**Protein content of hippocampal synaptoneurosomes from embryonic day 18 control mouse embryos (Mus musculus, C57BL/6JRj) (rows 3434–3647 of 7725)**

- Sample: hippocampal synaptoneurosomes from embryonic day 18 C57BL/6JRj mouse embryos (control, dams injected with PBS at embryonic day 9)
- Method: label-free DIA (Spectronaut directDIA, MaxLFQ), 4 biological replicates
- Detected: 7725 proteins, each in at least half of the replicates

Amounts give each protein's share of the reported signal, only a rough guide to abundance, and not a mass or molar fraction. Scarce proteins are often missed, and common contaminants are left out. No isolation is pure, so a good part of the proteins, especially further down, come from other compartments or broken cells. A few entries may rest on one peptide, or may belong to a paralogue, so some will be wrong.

Glce (D-glucuronyl C5-epimerase): 28 ppm, annotated in: Golgi; Dpp10 (Inactive dipeptidyl peptidase 10): 28 ppm, annotated in: cell membrane; Plppr2 (Phospholipid phosphatase-related protein type 2): 28 ppm, annotated in: membrane; Aida (Axin interactor, dorsalization-associated protein): 28 ppm; Poglut2 (Protein O-glucosyltransferase 2): 28 ppm, annotated in: endoplasmic reticulum; Tmem186 (Transmembrane protein 186): 28 ppm, annotated in: mitochondrion; Dmac2 (Distal membrane-arm assembly complex protein 2): 28 ppm, annotated in: mitochondrion; Cdk4 (Cyclin-dependent kinase 4): 28 ppm, annotated in: cytoplasm and nucleus; Jak1 (Tyrosine-protein kinase JAK1): 28 ppm, annotated in: endomembrane system; Gmip (GEM-interacting protein): 28 ppm; Mcm7 (DNA replication licensing factor MCM7): 28 ppm, annotated in: nucleus and chromosome; Stard7 (StAR-related lipid transfer protein 7, mitochondrial): 28 ppm, annotated in: mitochondrion; Decr2 (Peroxisomal 2,4-dienoyl-CoA reductase [(3E)-enoyl-CoA-producing]): 28 ppm, annotated in: peroxisome; Mtrf1 (Peptide chain release factor 1, mitochondrial): 28 ppm, annotated in: mitochondrion; Sdf4 (45 kDa calcium-binding protein): 28 ppm, annotated in: Golgi; Wwox (WW domain-containing oxidoreductase): 28 ppm, annotated in: cytoplasm and nucleus; Shank1 (SH3 and multiple ankyrin repeat domains protein 1): 28 ppm, annotated in: cytoplasm and synapse; Grm2 (Metabotropic glutamate receptor 2): 27 ppm, annotated in: cell membrane and synapse; Diablo (Diablo IAP-binding mitochondrial protein): 27 ppm, annotated in: mitochondrion and cytoplasm; Rims1 (Regulating synaptic membrane exocytosis protein 1): 27 ppm, annotated in: cell membrane and synapse; Cmtm6 (CKLF-like MARVEL transmembrane domain-containing protein 6): 27 ppm, annotated in: cell membrane and early endosome membrane; Nup93 (Nuclear pore complex protein Nup93): 27 ppm, annotated in: nucleus and nuclear pore complex; Msh2 (DNA mismatch repair protein Msh2): 27 ppm, annotated in: nucleus and chromosome; Mtrex (Exosome RNA helicase MTR4): 27 ppm, annotated in: nucleus and nucleoplasm; Vars2 (Valine--tRNA ligase, mitochondrial): 27 ppm, annotated in: mitochondrion.
Mthfd2l (Bifunctional methylenetetrahydrofolate dehydrogenase/cyclohydrolase 2, mitochondrial): 27 ppm, annotated in: mitochondrion; Notch1 (Neurogenic locus notch homolog protein 1): 27 ppm, annotated in: cell membrane and late endosome membrane; Serpinb6 (Serpin B6): 27 ppm, annotated in: cytoplasm; Atxn2 (Ataxin-2): 27 ppm, annotated in: cytoplasm; Nrbp1 (Nuclear receptor-binding protein): 27 ppm, annotated in: cytoplasm and cell cortex; Bcl7a (B-cell CLL/lymphoma 7 protein family member A): 27 ppm; Aqr (RNA helicase aquarius): 27 ppm, annotated in: nucleus and nucleoplasm; Chrna4 (Neuronal acetylcholine receptor subunit alpha-4): 27 ppm, annotated in: synaptic cell membrane and cell membrane; Fam168a (Protein FAM168A): 27 ppm; Tiprl (TIP41-like protein): 27 ppm, annotated in: cytoplasm; Slc35e1 (Solute carrier family 35 member E1): 27 ppm, annotated in: membrane; Bcas2 (Pre-mRNA-splicing factor SPF27): 27 ppm, annotated in: nucleus and nucleolus; Selenos (Selenoprotein S): 27 ppm, annotated in: endoplasmic reticulum and cytoplasm; Rb1cc1 (RB1-inducible coiled-coil protein 1): 27 ppm, annotated in: nucleus and cytoplasm; Plec (Plectin): 27 ppm, annotated in: cytoplasm and cytoskeleton; Fam110b (Protein FAM110B): 27 ppm, annotated in: cytoplasm and cytoskeleton; Fxyd6 (FXYD domain-containing ion transport regulator 6): 27 ppm, annotated in: cell membrane; Egfr (Epidermal growth factor receptor): 27 ppm, annotated in: cell membrane and endoplasmic reticulum; Mrps33 (Small ribosomal subunit protein mS33): 27 ppm, annotated in: mitochondrion; Slc9a7 (Sodium/hydrogen exchanger 7): 27 ppm, annotated in: Golgi and recycling endosome membrane; Rsl1d1 (Ribosomal L1 domain-containing protein 1): 27 ppm, annotated in: nucleus and nucleolus; Rbm8a (RNA-binding protein 8A): 27 ppm, annotated in: nucleus and cytoplasm; Arl2 (ADP-ribosylation factor-like protein 2): 27 ppm, annotated in: mitochondrion and cytoplasm; Caskin1 (Caskin-1): 27 ppm, annotated in: cytoplasm; Fut11 (GDP-fucose protein O-fucosyltransferase 4): 27 ppm, annotated in: endoplasmic reticulum.
Slc37a3 (Sugar phosphate exchanger 3): 27 ppm, annotated in: endoplasmic reticulum and lysosome; Snrpe (Small nuclear ribonucleoprotein E): 27 ppm, annotated in: cytoplasm and cytosol; Sumo1 (Small ubiquitin-related modifier 1): 27 ppm, annotated in: nucleus and cytoplasm; Ptcd2 (Pentatricopeptide repeat-containing protein 2, mitochondrial): 27 ppm, annotated in: mitochondrion; Sst (Somatostatin): 27 ppm, annotated in: secreted; Abr (Active breakpoint cluster region-related protein): 27 ppm, annotated in: cell projection and dendritic spine; Jmy (Junction-mediating and -regulatory protein): 27 ppm, annotated in: nucleus and cytoplasmic vesicle; St3gal5 (Lactosylceramide alpha-2,3-sialyltransferase): 27 ppm, annotated in: Golgi; Ykt6 (Synaptobrevin homolog YKT6): 27 ppm, annotated in: cytoplasm and cytosol; Uba3 (NEDD8-activating enzyme E1 catalytic subunit): 27 ppm; Map2k4 (Dual specificity mitogen-activated protein kinase kinase 4): 27 ppm, annotated in: cytoplasm and nucleus; Ptprj (Receptor-type tyrosine-protein phosphatase eta): 27 ppm, annotated in: cell membrane and cell projection; Pbdc1 (Protein PBDC1): 27 ppm; Stxbp3 (Syntaxin-binding protein 3): 27 ppm, annotated in: cytoplasm and cytosol; Dynll1 (Dynein light chain 1, cytoplasmic): 27 ppm, annotated in: cytoplasm and cytoskeleton; Naa30 (N-alpha-acetyltransferase 30): 27 ppm, annotated in: cytoplasm and nucleus; Plpbp (Pyridoxal phosphate homeostasis protein): 27 ppm; Zdhhc20 (Palmitoyltransferase ZDHHC20): 27 ppm, annotated in: Golgi and cell membrane; Pcbp4 (Poly(rC)-binding protein 4): 27 ppm, annotated in: cytoplasm; Ilkap (Integrin-linked kinase-associated serine/threonine phosphatase 2C): 27 ppm, annotated in: cytoplasm; Pgap4 (GPI-N-acetylgalactosamine transferase PGAP4): 27 ppm, annotated in: Golgi; Acsbg1 (Long-chain-fatty-acid--CoA ligase ACSBG1): 27 ppm, annotated in: cytoplasm and cytoplasmic vesicle; Bcap29 (B-cell receptor-associated protein 29): 27 ppm, annotated in: endoplasmic reticulum; Ppp2r2b (Serine/threonine-protein phosphatase 2A 55 kDa regulatory subunit B beta isoform): 27 ppm, annotated in: cytoplasm and cytoskeleton; Slit2 (Slit homolog 2 protein): 27 ppm, annotated in: secreted.
Ppp4r1 (Serine/threonine-protein phosphatase 4 regulatory subunit 1): 27 ppm; Fga (Fibrinogen alpha chain): 27 ppm, annotated in: secreted; Gtpbp10 (GTP-binding protein 10): 27 ppm, annotated in: nucleus and nucleolus; Actbl2 (Beta-actin-like protein 2): 27 ppm, annotated in: cytoplasm and cytoskeleton; Dennd11 (DENN domain-containing protein 11): 27 ppm; Cbl (E3 ubiquitin-protein ligase CBL): 27 ppm, annotated in: cytoplasm and cell membrane; Trappc14 (Trafficking protein particle complex subunit 14): 27 ppm, annotated in: cytoplasm and cytoskeleton; Rfc2 (Replication factor C subunit 2): 27 ppm, annotated in: nucleus; Dlg5 (Disks large homolog 5): 26 ppm, annotated in: cell junction and cell membrane; Pitpnm1 (Membrane-associated phosphatidylinositol transfer protein 1): 26 ppm, annotated in: cytoplasm and Golgi; Pik3r1 (Phosphatidylinositol 3-kinase regulatory subunit alpha): 26 ppm; Actl6a (Actin-like protein 6A): 26 ppm, annotated in: nucleus; Trim67 (Tripartite motif-containing protein 67): 26 ppm, annotated in: cytoplasm and cytoskeleton; Ssbp3 (Single-stranded DNA-binding protein 3): 26 ppm, annotated in: nucleus; Hsd17b11 (Estradiol 17-beta-dehydrogenase 11): 26 ppm, annotated in: endoplasmic reticulum and lipid droplet; Hdgfl3 (Hepatoma-derived growth factor-related protein 3): 26 ppm, annotated in: nucleus; Ppp2r5c (Serine/threonine-protein phosphatase 2A 56 kDa regulatory subunit gamma isoform): 26 ppm, annotated in: nucleus and chromosome; Srp14 (Signal recognition particle 14 kDa protein): 26 ppm, annotated in: cytoplasm; Hdgf (Hepatoma-derived growth factor): 26 ppm, annotated in: nucleus and cytoplasm; Dnajb6 (DnaJ homolog subfamily B member 6): 26 ppm, annotated in: cytoplasm and perinuclear region; Nans (N-acetylneuraminate-9-phosphate synthase): 26 ppm, annotated in: cytoplasm; Slc5a3 (Sodium/myo-inositol cotransporter): 26 ppm, annotated in: apical cell membrane and basolateral cell membrane; Atp2b4 (Plasma membrane calcium-transporting ATPase 4): 26 ppm, annotated in: membrane and cell projection; Ccdc177 (Coiled-coil domain-containing protein 177): 26 ppm; Srbd1 (S1 RNA-binding domain-containing protein 1): 26 ppm.
Dkc1 (H/ACA ribonucleoprotein complex subunit DKC1): 26 ppm, annotated in: nucleus and nucleolus; Kbtbd11 (Kelch repeat and BTB domain-containing protein 11): 26 ppm; Scfd2 (Sec1 family domain-containing protein 2): 26 ppm; C1d (Nuclear nucleic acid-binding protein C1D): 26 ppm, annotated in: nucleus and cytoplasm; Fmn2 (Formin-2): 26 ppm, annotated in: cytoplasm and cytoskeleton; Dennd10 (DENN domain-containing protein 10): 26 ppm, annotated in: late endosome; Ppp1r12c (Protein phosphatase 1 regulatory subunit 12C): 26 ppm, annotated in: cytoplasm and cytoskeleton; Pcmt1 (Protein-L-isoaspartate(D-aspartate) O-methyltransferase): 26 ppm, annotated in: cytoplasm and cytosol; Homer3 (Homer protein homolog 3): 26 ppm, annotated in: cytoplasm and postsynaptic density; Dnajb2 (DnaJ homolog subfamily B member 2): 26 ppm, annotated in: cytoplasm and nucleus; Mrpl30 (Large ribosomal subunit protein uL30m): 26 ppm, annotated in: mitochondrion; Exosc10 (Exosome complex component 10): 26 ppm, annotated in: cytoplasm and nucleus; Tgoln1 (Trans-Golgi network integral membrane protein 1): 26 ppm, annotated in: cell membrane and Golgi; Acox3 (Peroxisomal acyl-coenzyme A oxidase 3): 26 ppm, annotated in: peroxisome; Mrpl14 (Large ribosomal subunit protein uL14m): 26 ppm, annotated in: mitochondrion; Ephb6 (Ephrin type-B receptor 6): 26 ppm, annotated in: cell membrane and secreted; Pacs2 (Phosphofurin acidic cluster sorting protein 2): 26 ppm, annotated in: endoplasmic reticulum and mitochondrion; Tmem68 (DGAT1/2-independent enzyme synthesizing storage lipids): 26 ppm, annotated in: endoplasmic reticulum; Plscr1 (Phospholipid scramblase 1): 26 ppm, annotated in: cell membrane and nucleus; Coq6 (Ubiquinone biosynthesis monooxygenase COQ6, mitochondrial): 26 ppm, annotated in: mitochondrion and Golgi; Ldlr (Low-density lipoprotein receptor): 26 ppm, annotated in: cell membrane and membrane; Avl9 (Late secretory pathway protein AVL9 homolog): 26 ppm, annotated in: recycling endosome and membrane; Trappc2l (Trafficking protein particle complex subunit 2-like protein): 26 ppm, annotated in: cytoplasm and perinuclear region; Slc2a13 (Proton myo-inositol cotransporter): 26 ppm, annotated in: cell membrane; Rps6ka3 (Ribosomal protein S6 kinase alpha-3): 26 ppm, annotated in: nucleus and cytoplasm.
Stard3 (StAR-related lipid transfer protein 3): 26 ppm, annotated in: late endosome membrane; Pak3 (Serine/threonine-protein kinase PAK 3): 26 ppm, annotated in: cytoplasm; Tnfrsf19 (Tumor necrosis factor receptor superfamily member 19): 26 ppm, annotated in: cell membrane and secreted; Asl (Argininosuccinate lyase): 26 ppm; Mon2 (Protein MON2 homolog): 26 ppm, annotated in: early endosome membrane; Sumf2 (Inactive C-alpha-formylglycine-generating enzyme 2): 26 ppm, annotated in: endoplasmic reticulum; Tpcn1 (Two pore calcium channel protein 1): 26 ppm, annotated in: lysosome and endosome membrane; H2az1/H2az2 (Histone H2A.Z): 26 ppm, annotated in: nucleus and chromosome; Pycr3 (Pyrroline-5-carboxylate reductase 3): 26 ppm, annotated in: cytoplasm; Rapgef2 (Rap guanine nucleotide exchange factor 2): 26 ppm, annotated in: cytoplasm and perinuclear region; Tbc1d15 (TBC1 domain family member 15): 26 ppm, annotated in: cytoplasm; Hnrnph2 (Heterogeneous nuclear ribonucleoprotein H2): 26 ppm, annotated in: nucleus and nucleoplasm; Ptpmt1 (Phosphatidylglycerophosphatase and protein-tyrosine phosphatase 1): 26 ppm, annotated in: mitochondrion; Impdh1 (Inosine-5'-monophosphate dehydrogenase 1): 26 ppm, annotated in: cytoplasm and nucleus; Zswim8 (Zinc finger SWIM domain-containing protein 8): 26 ppm, annotated in: cytoplasm and cytosol; Cisd3 (CDGSH iron-sulfur domain-containing protein 3, mitochondrial): 26 ppm, annotated in: mitochondrion; Ralbp1 (RalA-binding protein 1): 26 ppm, annotated in: cell membrane and cytoplasm; Npr2 (Atrial natriuretic peptide receptor 2): 26 ppm, annotated in: cell membrane; Prpf31 (U4/U6 small nuclear ribonucleoprotein Prp31): 26 ppm, annotated in: nucleus and cajal body; Msh6 (DNA mismatch repair protein Msh6): 26 ppm, annotated in: nucleus and chromosome; Pcyt2 (Ethanolamine-phosphate cytidylyltransferase): 26 ppm; Arhgap32 (Rho GTPase-activating protein 32): 26 ppm, annotated in: postsynaptic density and cell projection; Kctd10 (BTB/POZ domain-containing adapter for CUL3-mediated RhoA degradation protein 3): 26 ppm, annotated in: nucleus; Nop16 (Nucleolar protein 16): 26 ppm, annotated in: nucleus and nucleolus; Tp53bp1 (TP53-binding protein 1): 26 ppm, annotated in: nucleus and chromosome.
Fam110a (Protein FAM110A): 26 ppm, annotated in: cytoplasm and cytoskeleton; Trappc13 (Trafficking protein particle complex subunit 13): 25 ppm; Slc41a3 (Solute carrier family 41 member 3): 25 ppm, annotated in: mitochondrion; Map3k12 (Mitogen-activated protein kinase kinase kinase 12): 25 ppm, annotated in: cytoplasm and cell membrane; Kgd4 (Alpha-ketoglutarate dehydrogenase component 4): 25 ppm, annotated in: mitochondrion; Hbb-y (Hemoglobin subunit epsilon-Y2): 25 ppm; Spats2l (SPATS2-like protein): 25 ppm, annotated in: cytoplasm and nucleus; Fibp (Acidic fibroblast growth factor intracellular-binding protein): 25 ppm, annotated in: nucleus and endomembrane system; Adam9 (Disintegrin and metalloproteinase domain-containing protein 9): 25 ppm, annotated in: cell membrane; Cog5 (Conserved oligomeric Golgi complex subunit 5): 25 ppm, annotated in: cytoplasm and cytosol; Anxa5 (Annexin A5): 25 ppm; Tcof1 (Treacle protein): 25 ppm, annotated in: nucleus and nucleolus; Stk25 (Serine/threonine-protein kinase 25): 25 ppm, annotated in: cytoplasm and Golgi; Pacsin2 (Protein kinase C and casein kinase substrate in neurons protein 2): 25 ppm, annotated in: cytoplasm and cytoskeleton; Trpv2 (Transient receptor potential cation channel subfamily V member 2): 25 ppm, annotated in: cell membrane and cytoplasm; Coq7 (NADPH-dependent 3-demethoxyubiquinone 3-hydroxylase, mitochondrial): 25 ppm, annotated in: mitochondrion; Glo1 (Lactoylglutathione lyase): 25 ppm; Pcnx3 (Pecanex-like protein 3): 25 ppm, annotated in: membrane; Celf2 (CUGBP Elav-like family member 2): 25 ppm, annotated in: nucleus and cytoplasm; Serac1 (Protein SERAC1): 25 ppm, annotated in: mitochondrion and endoplasmic reticulum; Osbpl11 (Oxysterol-binding protein-related protein 11): 25 ppm, annotated in: late endosome membrane and Golgi; Cttnbp2nl (CTTNBP2 N-terminal-like protein): 25 ppm, annotated in: cell projection and lamellipodium; Elapor2 (Endosome/lysosome-associated apoptosis and autophagy regulator family member 2): 25 ppm, annotated in: cell membrane; Palmd (Palmdelphin): 25 ppm, annotated in: cytoplasm and cell projection; Itga2 (Integrin alpha-2): 25 ppm, annotated in: membrane.
Tmem131 (Transmembrane protein 131): 25 ppm, annotated in: membrane; Nyap1 (Neuronal tyrosine-phosphorylated phosphoinositide-3-kinase adapter 1): 25 ppm; Trappc2 (Trafficking protein particle complex subunit 2): 25 ppm, annotated in: cytoplasm and perinuclear region; Coq4 (Ubiquinone biosynthesis protein COQ4 homolog, mitochondrial): 25 ppm, annotated in: mitochondrion; Coq5 (2-methoxy-6-polyprenyl-1,4-benzoquinol methylase, mitochondrial): 25 ppm, annotated in: mitochondrion; Sos1 (Son of sevenless homolog 1): 25 ppm; Nek9 (Serine/threonine-protein kinase Nek9): 25 ppm, annotated in: cytoplasm and nucleus; Ids (Iduronate 2-sulfatase): 25 ppm, annotated in: lysosome; Nit2 (Omega-amidase NIT2): 25 ppm, annotated in: cytoplasm; Metap1 (Methionine aminopeptidase 1): 25 ppm, annotated in: cytoplasm; Tram1 (Translocating chain-associated membrane protein 1): 25 ppm, annotated in: endoplasmic reticulum; Saraf (Store-operated calcium entry-associated regulatory factor): 25 ppm, annotated in: endoplasmic reticulum; Myo9a (Unconventional myosin-IXa): 25 ppm, annotated in: membrane and cytoplasm; Eipr1 (EARP and GARP complex-interacting protein 1): 25 ppm, annotated in: Golgi; Gfpt1 (Glutamine--fructose-6-phosphate aminotransferase [isomerizing] 1): 25 ppm; Gsto1 (Glutathione S-transferase omega-1): 25 ppm, annotated in: cytoplasm and cytosol; Ralgps2 (Ras-specific guanine nucleotide-releasing factor RalGPS2): 25 ppm, annotated in: cytoplasm and cell membrane; Clcnka (Chloride channel protein ClC-Ka): 25 ppm, annotated in: basolateral cell membrane; Pon2 (Serum paraoxonase/arylesterase 2): 25 ppm, annotated in: membrane; Baiap2 (BAR/IMD domain-containing adapter protein 2): 25 ppm, annotated in: cytoplasm and membrane; Adgrv1 (Adhesion G-protein coupled receptor V1): 25 ppm, annotated in: cell membrane and cell projection; Coasy (Bifunctional coenzyme A synthase): 25 ppm, annotated in: cytoplasm and mitochondrion; Cog7 (Conserved oligomeric Golgi complex subunit 7): 25 ppm, annotated in: Golgi; Chid1 (Chitinase domain-containing protein 1): 25 ppm, annotated in: secreted and lysosome; Klhl22 (Kelch-like protein 22): 25 ppm, annotated in: cytoplasm and cytosol.
Reep3 (Receptor expression-enhancing protein 3): 25 ppm, annotated in: endoplasmic reticulum; Ubl3 (Ubiquitin-like protein 3): 25 ppm, annotated in: cell membrane; Kctd5 (BTB/POZ domain-containing protein KCTD5): 25 ppm, annotated in: cytoplasm and cytosol; Trak1 (Trafficking kinesin-binding protein 1): 25 ppm, annotated in: cytoplasm and nucleus; Gstm7 (Glutathione S-transferase Mu 7): 25 ppm, annotated in: cytoplasm; Dnajb1 (DnaJ homolog subfamily B member 1): 25 ppm, annotated in: cytoplasm and nucleus; Cox4i2 (Cytochrome c oxidase subunit 4 isoform 2, mitochondrial): 25 ppm, annotated in: mitochondrion; Arfip1 (Arfaptin-1): 25 ppm, annotated in: Golgi; Ufc1 (Ubiquitin-fold modifier-conjugating enzyme 1): 25 ppm; Atp11a (Phospholipid-transporting ATPase IH): 25 ppm, annotated in: cell membrane and early endosome; Ado (2-aminoethanethiol dioxygenase): 25 ppm; Snapc1 (snRNA-activating protein complex subunit 1): 25 ppm, annotated in: nucleus; Cc2d1a (Coiled-coil and C2 domain-containing protein 1A): 25 ppm, annotated in: cytoplasm and nucleus; Lsm1 (U6 snRNA-associated Sm-like protein LSm1): 25 ppm, annotated in: cytoplasm and p-body.